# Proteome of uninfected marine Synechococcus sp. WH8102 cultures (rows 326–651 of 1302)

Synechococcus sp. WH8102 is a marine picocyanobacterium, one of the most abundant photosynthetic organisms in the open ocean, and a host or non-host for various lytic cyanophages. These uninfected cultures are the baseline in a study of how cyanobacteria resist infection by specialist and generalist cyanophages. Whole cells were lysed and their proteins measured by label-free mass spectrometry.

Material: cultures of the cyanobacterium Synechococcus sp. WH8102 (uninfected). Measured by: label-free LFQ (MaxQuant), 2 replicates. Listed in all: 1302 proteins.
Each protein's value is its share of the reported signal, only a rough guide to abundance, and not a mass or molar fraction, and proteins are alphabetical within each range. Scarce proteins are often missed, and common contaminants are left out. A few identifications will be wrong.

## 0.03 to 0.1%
gi|1105112736 – hypothetical protein
gi|33638944 – hypothetical
gi|499439418 – DNA polymerase III subunit beta
gi|499439427 – transcription antitermination factor NusB
gi|499439470 – tetratricopeptide repeat protein
gi|499439471 – 50S ribosomal protein L20
gi|499439505 – GntR family transcriptional regulator
gi|499439509 – DNA topoisomerase (ATP-hydrolyzing) subunit B
gi|499439557 – glutamine--fructose-6-phosphate transaminase (isomerizing)
gi|499439603 – UDP-glucose 4-epimerase GalE
gi|499439665 – ammonium transporter
gi|499439685 – global nitrogen regulator NtcA
gi|499439728 – ferredoxin:thioredoxin reductase
gi|499439731 – Fe-S cluster assembly protein SufD
gi|499439736 – DUF3747 domain-containing protein
gi|499439739 – ABC transporter ATP-binding protein
gi|499439750 – photosystem reaction center subunit H
gi|499439769 – metallothionein
gi|499439800 – TIGR03894 family protein
gi|499439812 – acyl carrier protein
gi|499439833 – GDP-L-fucose synthase
gi|499439849 – class I SAM-dependent methyltransferase
gi|499439935 – EVE domain-containing protein
gi|499439951 – 50S ribosomal protein L27
gi|499439959 – Phosphoribosylaminoimidazole-succinocarboxamide synthase
gi|499440043 – sugar ABC transporter
gi|499440083 – acetolactate synthase small subunit
gi|499440097 – NAD(P)(+) transhydrogenase (Re/Si-specific) subunit beta
gi|499440114 – homoserine dehydrogenase
gi|499440150 – glucose-6-phosphate dehydrogenase
gi|499440157 – aminopeptidase N
gi|499440177 – hypothetical protein
gi|499440221 – magnesium chelatase subunit H
gi|499440224 – Triosephosphate isomerase
gi|499440312 – DUF2488 domain-containing protein
gi|499440313 – hypothetical protein
gi|499440401 – Glycogen synthase
gi|499440451 – pentapeptide repeat-containing protein
gi|499440457 – protein translocase subunit SecD
gi|499440576 – PDZ domain-containing protein
gi|499440623 – methionine--tRNA ligase
gi|499440639 – branched-chain amino acid transaminase
gi|499440647 – flavin reductase
gi|499440654 – diaminopimelate epimerase
gi|499440693 – threonine ammonia-lyase, biosynthetic
gi|499440767 – carotenoid-binding protein
gi|499440815 – aliphatic sulfonate ABC transporter substrate-binding protein
gi|499441000 – Phenylalanine--tRNA ligase alpha subunit
gi|499441006 – DUF1517 domain-containing protein
gi|499441032 – hypothetical protein
gi|499441146 – cob(I)yrinic acid a,c-diamide adenosyltransferase
gi|499441191 – GTP-binding protein
gi|499441214 – hypothetical protein
gi|499441221 – Glutamate--tRNA ligase
gi|499441240 – Ppx/GppA family phosphatase
gi|499441244 – hypothetical protein
gi|499441384 – DUF2470 domain-containing protein
gi|499441392 – pentapeptide repeat-containing protein
gi|499441401 – HEAT repeat domain-containing protein
gi|499441423 – Phosphoribosylformylglycinamidine cyclo-ligase
gi|499441439 – anthranilate synthase component I
gi|499441509 – hypothetical protein
gi|499441526 – AIR synthase
gi|499441569 – hypothetical protein
gi|499441607 – hypothetical protein
gi|499441639 – 1-acyl-sn-glycerol-3-phosphate acyltransferase
gi|499441646 – 15-cis-phytoene desaturase
gi|499441669 – Tryptophan synthase beta chain
gi|499441705 – hypothetical protein
gi|499441757 – flavin oxidoreductase
gi|499441763 – Glycine dehydrogenase (decarboxylating)
gi|499441777 – hypothetical protein
gi|499441789 – KR domain-containing protein
gi|499441827 – urea ABC transporter ATP-binding subunit UrtE
gi|499441874 – ABC transporter ATP-binding protein
gi|499441889 – bifunctional aconitate hydratase 2/2-methylisocitrate dehydratase
gi|499441914 – alpha/beta hydrolase
gi|51316765 – 50S ribosomal protein L32
gi|56749129 – Ornithine carbamoyltransferase
gi|59798844 – 30S ribosomal protein S20
gi|61216012 – 30S ribosomal protein S21
gi|73918997 – 4-hydroxy-tetrahydrodipicolinate synthase
gi|755152870 – galactose mutarotase
gi|755153003 – urea ABC transporter substrate-binding protein
gi|755153037 – hypothetical protein
gi|755153300 – ABC transporter ATP-binding protein
gi|755153524 – pentapeptide repeat-containing protein
gi|755153666 – hypothetical protein
gi|755153746 – Chaperone protein ClpB 1
gi|755153957 – hypothetical protein
gi|755154018 – efflux RND transporter periplasmic adaptor subunit
gi|755154177 – aspartate-semialdehyde dehydrogenase
gi|755154226 – DUF3181 domain-containing protein
gi|755154349 – phosphoribosylformylglycinamidine synthase subunit PurS
gi|755154574 – prohibitin family protein
gi|755154677 – aspartate carbamoyltransferase
gi|81573750 – Peptide chain release factor 2
gi|81574917 – UDP-3-O-acylglucosamine N-acyltransferase

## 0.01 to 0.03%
gi|1180291804 – amidophosphoribosyltransferase
gi|1180291812 – hypothetical protein
gi|1180291823 – ATP-dependent metallopeptidase FtsH/Yme1/Tma family protein
gi|1180291833 – signal peptidase I
gi|1180291843 – aluminum resistance family protein
gi|1180291856 – SulP family inorganic anion transporter
gi|33632144 – SwmA-cell surface protein required for swimming motility
gi|33632196 – Zinc metallopeptidase M20/M25/M40 family
gi|33632462 – conserved hypothetical protein
gi|33632630 – putative photosystem II oxygen-evolving complex 23K protein PsbP
gi|33632655 – conserved hypothetical protein
gi|33632663 – conserved hypothetical protein
gi|33632809 – conserved hypothetical protein
gi|33632866 – hypothetical
gi|33638657 – hypothetical
gi|33638861 – hypothetical
gi|33639064 – hypothetical
gi|33639074 – conserved hypothetical protein
gi|33639227 – Ham1 protein homolog
gi|33639373 – conserved hypothetical protein
gi|33639461 – conserved hypothetical protein
gi|499439422 – DNA topoisomerase 4 subunit A
gi|499439425 – hypothetical protein
gi|499439426 – DUF502 domain-containing protein
gi|499439462 – hypothetical protein
gi|499439463 – hypothetical protein
gi|499439465 – glycosyltransferase family 1 protein
gi|499439474 – glycosyltransferase family 2 protein
gi|499439484 – aspartate kinase
gi|499439504 – serine O-acetyltransferase
gi|499439515 – magnesium transporter
gi|499439541 – Lysine--tRNA ligase
gi|499439543 – hypothetical protein
gi|499439548 – Holliday junction ATP-dependent DNA helicase RuvB
gi|499439552 – hypothetical protein
gi|499439560 – mannose-1-phosphate guanylyltransferase/mannose-6-phosphate isomerase
gi|499439584 – glycosyl transferase
gi|499439593
gi|499439596 – 3-deoxy-manno-octulosonate cytidylyltransferase
gi|499439604 – hypothetical protein
gi|499439609 – Histidine--tRNA ligase
gi|499439624 – MCE family protein
gi|499439641 – BCCT family transporter
gi|499439642 – FAD-dependent oxidoreductase
gi|499439688 – dCTP deaminase
gi|499439689 – thymidylate synthase (FAD)
gi|499439696 – hypothetical protein
gi|499439709 – hypothetical protein
gi|499439717 – hypothetical protein
gi|499439729 – Fe-S cluster assembly protein SufB
gi|499439738 – histidine triad nucleotide-binding protein
gi|499439746 – acetyl-CoA carboxylase biotin carboxylase subunit
gi|499439748 – peptide-methionine (R)-S-oxide reductase
gi|499439751 – chromosome segregation protein SMC
gi|499439790 – diguanylate cyclase
gi|499439802 – sulfotransferase
gi|499439806 – hypothetical protein
gi|499439820 – efflux transporter
gi|499439834 – aldolase
gi|499439855 – NAD-dependent dehydratase
gi|499439895 – class I SAM-dependent methyltransferase
gi|499439957 – phosphoribosylamine--glycine ligase
gi|499439961 – UDP-3-O-acyl-N-acetylglucosamine deacetylase
gi|499439963 – acyl-ACP--UDP-N-acetylglucosamine O-acyltransferase
gi|499439983 – DUF3086 domain-containing protein
gi|499440013 – Histidinol dehydrogenase
gi|499440039 – DEAD/DEAH box helicase
gi|499440049 – dTDP-glucose 4,6-dehydratase
gi|499440050 – dTDP-4-dehydrorhamnose reductase
gi|499440051 – dTDP-4-dehydrorhamnose 3,5-epimerase
gi|499440052 – glucose-1-phosphate thymidylyltransferase
gi|499440062 – DUF3539 domain-containing protein
gi|499440066 – glycosyltransferase family 1 protein
gi|499440072 – long-chain fatty acid--CoA ligase
gi|499440082 – peptidyl-prolyl cis-trans isomerase
gi|499440105 – DNA polymerase I
gi|499440106 – efflux RND transporter periplasmic adaptor subunit
gi|499440120 – DUF3370 domain-containing protein
gi|499440143 – polyprenyl synthetase family protein
gi|499440162 – NAD(P)/FAD-dependent oxidoreductase
gi|499440167 – CopG family transcriptional regulator
gi|499440170 – hypothetical protein
gi|499440176 – DUF3685 domain-containing protein
gi|499440181 – DUF3727 domain-containing protein
gi|499440200 – type I glyceraldehyde-3-phosphate dehydrogenase
gi|499440213 – DUF4335 domain-containing protein
gi|499440227 – hypothetical protein
gi|499440235 – asparaginase
gi|499440257 – hypothetical protein
gi|499440287 – hypothetical protein
gi|499440316 – protein-tyrosine-phosphatase
gi|499440324 – RNA-binding protein
gi|499440327 – transcriptional regulator
gi|499440360 – multidrug ABC transporter
gi|499440363 – 4-alpha-glucanotransferase
gi|499440367 – Ribose-phosphate pyrophosphokinase
gi|499440399 – 1,4-dihydroxy-2-naphthoyl-CoA synthase
gi|499440405 – SAM-dependent methyltransferase
gi|499440412 – solanesyl diphosphate synthase
gi|499440415 – DUF1350 domain-containing protein
gi|499440422 – peptide-methionine (S)-S-oxide reductase MsrA
gi|499440430 – 23S rRNA (guanosine(2251)-2-O)-methyltransferase RlmB
gi|499440446 – hypothetical protein
gi|499440472 – hypothetical protein
gi|499440490 – glycosyl transferase
gi|499440497 – glycine--tRNA ligase subunit beta
gi|499440508 – hypothetical protein
gi|499440525 – hypothetical protein
gi|499440625 – RNB domain-containing ribonuclease
gi|499440649 – hypothetical protein
gi|499440669 – Chaperone protein dnaK1
gi|499440673 – tetratricopeptide repeat protein
gi|499440676 – ATP phosphoribosyltransferase regulatory subunit
gi|499440680 – peroxiredoxin
gi|499440692 – 1-deoxy-D-xylulose-5-phosphate synthase
gi|499440696 – hypothetical protein
gi|499440718 – hypothetical protein
gi|499440736 – SDR family NAD(P)-dependent oxidoreductase
gi|499440826 – MSMEG_0572 family nitrogen starvation response protein
gi|499440854 – hypothetical protein
gi|499440859 – DUF1993 domain-containing protein
gi|499440860 – hypothetical protein
gi|499440864 – hypothetical protein
gi|499440889 – hypothetical protein
gi|499440905 – Histidine biosynthesis bifunctional protein HisIE
gi|499440931 – GMC family oxidoreductase
gi|499440934 – glutathione S-transferase family protein
gi|499440941 – ABC transporter ATP-binding protein
gi|499440944 – ABC transporter ATP-binding protein
gi|499440991 – DUF3122 domain-containing protein
gi|499440993 – hypothetical protein
gi|499441001 – 5-nucleotidase SurE
gi|499441024 – hypothetical protein
gi|499441025 – FKBP-type peptidyl-prolyl cis-trans isomerase
gi|499441041 – D-alanine--D-alanine ligase
gi|499441042 – hypothetical protein
gi|499441047 – PIN/TRAM domain-containing protein
gi|499441076 – carboxypeptidase
gi|499441082 – Elongation factor 4
gi|499441085 – NifU family protein
gi|499441087 – aminotransferase class V-fold PLP-dependent enzyme
gi|499441088 – UDP-N-acetylmuramoyl-L-alanyl-D-glutamate--2,6-diaminopimelate ligase
gi|499441112 – carboxysome peptide A
gi|499441125 – DUF1817 domain-containing protein
gi|499441130 – GTP cyclohydrolase I
gi|499441133 – long-chain acyl-[acyl-carrier-protein] reductase
gi|499441137 – DUF1092 domain-containing protein
gi|499441162 – hypothetical protein
gi|499441163 – arsenate reductase family protein
gi|499441176 – Acetylglutamate kinase
gi|499441194 – iron ABC transporter permease
gi|499441200 – hypothetical protein
gi|499441237 – Prolipoprotein diacylglyceryl transferase
gi|499441252 – daunorubicin resistance protein DrrA family ABC transporter ATP-binding protein
gi|499441258 – transcriptional regulator
gi|499441283 – ribonuclease P
gi|499441288 – Serine--tRNA ligase
gi|499441289 – RIP metalloprotease RseP
gi|499441323 – ABC transporter ATP-binding protein
gi|499441328 – J domain-containing protein
gi|499441330 – SulP family inorganic anion transporter
gi|499441340 – PhoH family protein
gi|499441347 – glycerol kinase
gi|499441351 – LysM peptidoglycan-binding domain-containing protein
gi|499441353 – hypothetical protein
gi|499441405 – HEAT repeat domain-containing protein
gi|499441407 – HEAT repeat domain-containing protein
gi|499441429 – hypothetical protein
gi|499441430 – ribonuclease D
gi|499441447 – molybdopterin-synthase adenylyltransferase MoeB
gi|499441479 – preprotein translocase subunit SecY
gi|499441496 – hypothetical protein
gi|499441556 – NAD(P)/FAD-dependent oxidoreductase
gi|499441560 – TrkA family potassium uptake protein
gi|499441567 – PDZ domain-containing protein
gi|499441584 – thioredoxin
gi|499441588 – B12-binding domain-containing radical SAM protein
gi|499441593 – 6-carboxytetrahydropterin synthase
gi|499441601 – tetratricopeptide repeat protein
gi|499441604 – membrane protein
gi|499441605 – 9,9-di-cis-zeta-carotene desaturase
gi|499441651 – NADH-quinone oxidoreductase subunit L
gi|499441656 – methylenetetrahydrofolate reductase
gi|499441657 – LuxR family transcriptional regulator
gi|499441661 – NADH-quinone oxidoreductase subunit J
gi|499441666 – DUF3352 domain-containing protein
gi|499441676 – magnesium protoporphyrin IX methyltransferase
gi|499441679 – hypothetical protein
gi|499441693 – secreted protease
gi|499441698 – Glutathione synthetase
gi|499441707 – histidinol-phosphate aminotransferase family protein
gi|499441721 – hypothetical protein
gi|499441727 – ribonuclease HI
gi|499441734 – preprotein translocase subunit SecE
gi|499441748 – Biosynthetic arginine decarboxylase
gi|499441749 – Alanine--tRNA ligase
gi|499441751 – ATP-dependent helicase
gi|499441756 – diflavin flavoprotein A
gi|499441768 – replicative DNA helicase
gi|499441828 – urea ABC transporter ATP-binding protein UrtD
gi|499441842 – asparagine synthase (glutamine-hydrolyzing)
gi|499441863 – molybdenum cofactor biosynthesis protein B
gi|499441864 – uroporphyrinogen-III C-methyltransferase
gi|499441884 – Polyphosphate kinase
gi|499441888 – 3-deoxy-7-phosphoheptulonate synthase
gi|499441909 – glycosyl transferase family 1
gi|50400950 – 4-hydroxy-3-methylbut-2-enyl diphosphate reductase
gi|51316338 – Phycoerythrobilin:ferredoxin oxidoreductase
gi|51316339 – 15,16-dihydrobiliverdin:ferredoxin oxidoreductase
gi|54036130 – Circadian clock protein KaiB
gi|54036287 – 50S ribosomal protein L35
gi|54036403 – Adaptive-response sensory-kinase SasA
gi|755152899 – sensor histidine kinase
gi|755152903 – murein biosynthesis integral membrane protein MurJ
gi|755152927 – creatininase
gi|755153664 – hypothetical protein
gi|755153830 – Acetylornithine aminotransferase
gi|755153845 – hypothetical protein
gi|755154007 – hydantoin utilization protein
gi|755154171 – hypothetical protein
gi|755154340 – hypothetical protein
gi|755154448 – 5-(carboxyamino)imidazole ribonucleotide synthase
gi|755154627 – hypothetical protein
gi|755154659 – hypothetical protein
gi|81574046 – 30S ribosomal protein S14
gi|81575304 – Phosphoglucosamine mutase
gi|918005423 – hypothetical protein
gi|918005427 – class I SAM-dependent methyltransferase